## ldp-1 Lipid droplet localized protein in Caenorhabditis elegans [Q9GZE9]

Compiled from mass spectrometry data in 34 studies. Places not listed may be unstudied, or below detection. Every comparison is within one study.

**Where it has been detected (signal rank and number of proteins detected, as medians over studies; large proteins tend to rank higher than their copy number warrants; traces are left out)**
* intestine  #130 of 2100 (1 study)
* dauer larva  #170 of 3100 (1 study)
* larva  #220 of 3300 (1 study)
* whole body  #400 of 5100 (9 studies, middle half 320 to 480)
* gravid adult  #340 of 3400 (1 study)
* L4 larva  #380 of 3800 (2 studies, 290 to 480)
* whole animal  #510 of 4700 (4 studies, 270 to 750)
* whole organism  #580 of 4100 (6 studies, 400 to 1100)
* young adult  #530 of 3000 (4 studies, 230 to 1200)
* whole worm  #470 of 1400 (1 study)
* adult worm  #580 of 2100 (1 study)
* gonad  #680 of 2500 (1 study)
* germline  #490 of 720 (1 study)
* embryo  #1300 of 1900 (1 study)

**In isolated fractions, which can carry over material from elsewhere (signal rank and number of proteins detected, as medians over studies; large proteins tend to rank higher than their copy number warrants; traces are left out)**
* whole-animal lysate, insoluble fraction  #51 of 2700 (1 study)
* L4 larva, mitochondria  #120 of 5900 (1 study)
* whole-animal lysate, soluble fraction  #220 of 4000 (1 study)
* whole animal, polysomes  #340 of 2900 (1 study)
* whole animal, insoluble fraction  #620 of 3900 (1 study)

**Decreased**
* adult day 10 vs adult day 1 [single whole adult Caenorhabditis elegans worms]: 2.4-fold (n=10)
* adult day 10 vs adult day 5 [single whole adult Caenorhabditis elegans worms]: 2.4-fold (n=10)
* day 6 vs day 0, wild type [insoluble protein aggregates from Caenorhabditis elegans]: 2-fold (n=3)
* ufd-3 mutant vs wild type [whole Caenorhabditis elegans worms]: 1.6-fold (n=3)
* day 5 vs day 1 of adulthood, wild type [whole adult C. elegans worms]: 1.7-fold (n=4)
* day 15 vs day 1 of adulthood, wild type [whole adult C. elegans worms]: 2.1-fold (n=4)
* adult day 12 vs adult day 2, both control RNAi [whole adult Caenorhabditis elegans worms fed E. coli HT115]: 2.3-fold (n=5)
* 200 µg/mL silica nanoparticles vs water mock control [whole 4-day-old adult Caenorhabditis elegans EG1285 unc-47p::GFP GABAergic reporter worms]: 1.8-fold (n=6)
* metformin (100 mM) vs untreated, in wild-type worms [whole wild-type Caenorhabditis elegans worms grown on E. coli]: 1.8-fold (n=3)

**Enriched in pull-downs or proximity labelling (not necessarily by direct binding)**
* anti-Lys48-linked polyubiquitin IP vs anti-FLAG control IP [immunoprecipitates from wild-type Caenorhabditis elegans at day 5 of adulthood]: quantified only in K48 polyUb IP (n=3)
* SUTU-7::TurboID pull-down vs rab-3 promoter TurboID control pull-down [streptavidin pull-downs from whole-worm lysates of Caenorhabditis elegans]: 26-fold (n=3)

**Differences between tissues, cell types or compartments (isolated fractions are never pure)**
* gonad vs intestine, single-worm tissue [Caenorhabditis elegans]: 11-fold lower (n=6)
* gonad vs intestine, tissue pooled from five worms [Caenorhabditis elegans]: 21-fold lower (n=4)
* gonad vs intestine [Caenorhabditis elegans]: 15-fold lower (n=3)